## Pseudomonas aeruginosa PA14 proteome: SsoPox W263I lactonase versus inactive lactonase

P. aeruginosa PA14 cultures were treated with SsoPox W263I, an engineered lactonase from the archaeon Saccharolobus solfataricus that preferentially hydrolyses long-chain acyl-homoserine lactones such as 3-oxo-C12 HSL. The comparison is with cultures given a catalytically inactive variant, SsoPox 5A8, at the same protein amount. Degrading these autoinducers disrupts quorum sensing, which in this bacterium governs phenazines, other virulence factors and biofilm formation.

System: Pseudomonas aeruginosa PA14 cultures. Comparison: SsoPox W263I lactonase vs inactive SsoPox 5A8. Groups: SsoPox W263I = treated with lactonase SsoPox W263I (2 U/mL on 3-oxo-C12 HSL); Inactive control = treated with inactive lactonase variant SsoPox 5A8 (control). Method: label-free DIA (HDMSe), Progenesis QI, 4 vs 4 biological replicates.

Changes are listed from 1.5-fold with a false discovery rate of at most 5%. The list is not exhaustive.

Of 194 proteins tested, 70 were higher and 66 lower in “SsoPox W263I” than in “Inactive control”.

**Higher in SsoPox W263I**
Symbol,Name,Factor,Replicates agreeing
lldD,L-lactate dehydrogenase,68x,4/4
PA14_34070,Type VI secretion system contractile sheath small subunit,65x,4/4
PA14_63780,Uncharacterized protein,19x,4/4
rplR,Large ribosomal subunit protein uL18,14x,4/4
motB,Chemotaxis protein MotB,11x,4/4
mgtC,"Putative magnesium transporter, MgtC family",9.3x,4/4
argB,Acetylglutamate kinase,9x,4/4
aer,Aerotaxis receptor Aer,7.8x,4/4
PA14_16260,"Putative oxidoreductase, FAD/FMN-binding",6.9x,4/4
PA14_13010,Methionine ABC transporter substrate-binding protein,5.8x,4/4
ilvE,Branched-chain amino acid transferase,5.8x,4/4
PA14_53730,Probable transcriptional regulator,5.7x,4/4
PA14_67840,Putative ABC-type amino acid transporter,5.6x,4/4
PA14_47490,Putative enzyme,5.6x,4/4
hxcX,Type II secretion system protein K,5.4x,4/4
ppiA,Peptidyl-prolyl cis-trans isomerase,4.9x,4/4
PA14_29330,Uncharacterized protein,4.4x,4/4
rplX,Large ribosomal subunit protein uL24,4.3x,4/4
phoB,Two-component response regulator PhoB,4.3x,4/4
accB,Biotin carboxyl carrier protein,4.1x,4/4
opdB,Putative porin,4.1x,4/4
PA14_54180,TonB-dependent receptor,4x,4/4
hemB,Delta-aminolevulinic acid dehydratase,4x,4/4
coaD,Phosphopantetheine adenylyltransferase,3.8x,4/4
purC,Phosphoribosylaminoimidazole-succinocarboxamide synthase,3.8x,4/4
pstS,Phosphate-binding protein PstS,3.7x,4/4
phoU,Phosphate-specific transport system accessory protein PhoU,3.5x,4/4
panB2,3-methyl-2-oxobutanoate hydroxymethyltransferase 2,3.5x,4/4
acpP,Acyl carrier protein,3.5x,4/4
PA14_41950,Putative enoyl-CoA hydratase/isomerase,3.5x,4/4
rplQ,Large ribosomal subunit protein bL17,3.2x,4/4
PA14_28460,DUF2789 domain-containing protein,3.2x,4/4
oprG,Outer membrane protein OprG,3.1x,4/4
mgtA,"Mg(2+) transport ATPase, P-type 2",3.1x,4/4
rpsE,Small ribosomal subunit protein uS5,3.1x,4/4
PA14_57930,Putative ATP-binding component of ABC transporter,3.1x,4/4
oadA,Putative transcarboxylase subunit,3x,4/4
PA14_64840,Putative oxidoreductase,2.9x,4/4
fpr,Ferredoxin--NADP+ reductase,2.8x,4/4
efp,Elongation factor P,2.7x,4/4
rplW,Large ribosomal subunit protein uL23,2.6x,4/4
rhlB,ATP-dependent RNA helicase RhlB,2.5x,4/4
pilG,Type IV pili response regulator PilG,2.5x,4/4
ahpC,Putative alkyl hydroperoxide reductase subunit,2.4x,4/4
rpsQ,Small ribosomal subunit protein uS17,2.4x,4/4
ccoP,Cbb3-type cytochrome c oxidase subunit,2.3x,4/4
PA14_40780,DUF934 domain-containing protein,2.3x,4/4
rplV,Large ribosomal subunit protein uL22,2.2x,4/4
adhA,"Alcohol dehydrogenase, zinc-containing",2.2x,4/4
frr,Ribosome-recycling factor,2.1x,4/4
prs,Ribose-phosphate pyrophosphokinase,2x,4/4
fur,Ferric uptake regulation protein,2x,4/4
rplU,Large ribosomal subunit protein bL21,2x,4/4
ssb,Single-stranded DNA-binding protein,1.9x,4/4
PA14_57570,Ubiquinol-cytochrome c reductase iron-sulfur subunit,1.9x,4/4
PA14_67010,Putative methyl-accepting chemotaxis transducer,1.9x,4/4
hupA,Putative DNA-binding protein HU family,1.9x,4/4
msrA,Peptide methionine sulfoxide reductase MsrA,1.8x,4/4
PA14_01170,DUF6484 domain-containing protein,1.8x,4/4
rhlG,Beta-ketoacyl reductase,1.8x,4/4
bcp,Bacterioferritin comigratory protein,1.7x,4/4
arcA,Arginine deiminase,1.7x,4/4
atpH,ATP synthase subunit delta,1.7x,4/4
PA14_13140,DUF1329 domain-containing protein,1.7x,4/4
ycgM,Putative fumarylacetoacetate hydrolase family protein,1.7x,4/4
PA14_56590,Putative universal stress protein,1.6x,4/4
PA14_61300,Putative methyl-accepting chemotaxis protein (MCP),1.6x,4/4
PA14_21220,UspA domain-containing protein,1.6x,4/4
cheA,Putative two-component sensor,1.6x,4/4
ppnP,Pyrimidine/purine nucleoside phosphorylase,1.5x,4/4

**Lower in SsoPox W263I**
Gene name,Description,Factor,Replicates agreeing
PA14_01490,Putative hemolysin,1200x,4/4
iscU,Iron-sulfur cluster assembly scaffold protein IscU,92x,4/4
phzM,Probable phenazine-specific methyltransferase,70x,3/3
phzB2,Phenazine biosynthesis protein PhzB 2,47x,4/4
PA14_48770,Putative transcriptional regulator,44x,4/4
rmlB,"dTDP-glucose 4,6-dehydratase",40x,3/3
PA14_18820,Haem-oxygenase-associated N-terminal helices domain-containing protein,31x,4/4
PA14_18850,Putative lyase,20x,4/4
PA14_70360,DUF4124 domain-containing protein,16x,4/4
phzD1,Phenazine biosynthesis protein PhzD,14x,4/4
mtnD,Acireductone dioxygenase,14x,4/4
PA14_61190,Putative hemolysin activation/secretion protein,12x,4/4
PA14_18070,Putative periplasmic metal-binding protein,11x,4/4
PA14_48590,Methyltransferase domain-containing protein,9.7x,4/4
mexH,RND efflux membrane fusion protein,9.4x,4/4
phzE2,Phenazine biosynthesis protein PhzE,9.3x,4/4
PA14_34030,Type VI secretion system tube protein Hcp,8.3x,4/4
rplD,Large ribosomal subunit protein uL4,7.9x,4/4
PA14_13170,Probable metal transporting P-type ATPase,7.6x,4/4
PA14_54340,DUF4845 domain-containing protein,5.9x,4/4
opmD,Outer membrane protein,5.3x,4/4
PA14_26280,Putative chemotaxis transducer,5.2x,4/4
PA14_18810,Haem-oxygenase-associated N-terminal helices domain-containing protein,5x,4/4
pqsD,3-oxoacyl-[acyl-carrier-protein] synthase III,4.9x,4/4
PA14_44620,Nucleoid-associated protein PA14_44620,4.8x,4/4
flgA,Flagella basal body P-ring formation protein FlgA,4.5x,4/4
PA14_05510,UPF0312 protein PA14_05510,4.4x,4/4
PA14_50880,Probable outer membrane protein,4.2x,4/4
chiC,Chitinase,4.1x,4/4
PA14_18860,Uncharacterized protein,3.9x,4/4
oprM,Major intrinsic multiple antibiotic resistance efflux outer membrane protein OprM,3.7x,4/4
phzF1,Probable phenazine biosynthesis protein,3.7x,4/4
PA14_40030,Putative enzyme,3.4x,4/4
PA14_47550,Glutathione peroxidase,3.3x,4/4
moaB2,Molybdenum cofactor biosynthesis protein B,3.1x,4/4
rpsH,Small ribosomal subunit protein uS8,3.1x,4/4
hflK,Protease subunit HflK,2.9x,4/4
PA14_52060,Dehydrogenase,2.9x,4/4
purF,Amidophosphoribosyltransferase,2.8x,4/4
PA14_64520,Putative bacterioferritin,2.8x,4/4
gcd,Glucose dehydrogenase,2.8x,4/4
PA14_56370,Putative amidase/protease,2.7x,4/4
tal,Transaldolase,2.7x,4/4
PA14_34840,Putative non-ribosomal peptide synthetase,2.6x,4/4
ctpA,Putative carboxyl-terminal protease,2.5x,4/4
carB,Carbamoyl-phosphate synthase large chain,2.5x,4/4
tpx,Probable thiol peroxidase,2.4x,4/4
metK,S-adenosylmethionine synthase,2.4x,4/4
PA14_55290,YbjN domain-containing protein,2.4x,4/4
mexG,Putative membrane protein,2.3x,4/4
ompH,Putative outer membrane protein OmpH,2.2x,4/4
PA14_12900,Histone-like protein HU form N,2.2x,4/4
gap2,Glyceraldehyde-3-phosphate dehydrogenase-like protein,2.2x,4/4
PA14_68070,"Putative ABC transporter, periplasmic amino acid-binding protein",2.1x,4/4
rplK,Large ribosomal subunit protein uL11,2.1x,4/4
dsbG,Thiol:disulfide interchange protein DsbG,2.1x,4/4
htpG,Chaperone protein HtpG,2x,4/4
rpsI,Small ribosomal subunit protein uS9,1.9x,4/4
PA14_62230,Aminoglycoside phosphotransferase domain-containing protein,1.9x,4/4
atpF,ATP synthase subunit b,1.8x,4/4
nuoB,NADH-quinone oxidoreductase subunit B,1.8x,4/4
ahcY,Adenosylhomocysteinase,1.7x,4/4
gltA,Citrate synthase,1.7x,4/4
rplO,Large ribosomal subunit protein uL15,1.6x,4/4
purA,Adenylosuccinate synthetase,1.5x,4/4
popD,Translocator outer membrane protein PopD,1.5x,4/4

Phenazine biosynthesis enzymes (PhzM, PhzB2, PhzD1, PhzE2), the MexH and OpmD efflux components and the quinolone synthesis enzyme PqsD all fall, consistent with weakened quorum-sensing output. The putative hemolysin PA14_01490 (RahU, a Rhl-activated protein) and the CdrA transporter PA14_61190 drop sharply. Phosphate-starvation proteins PhoB, PhoU and PstS rise.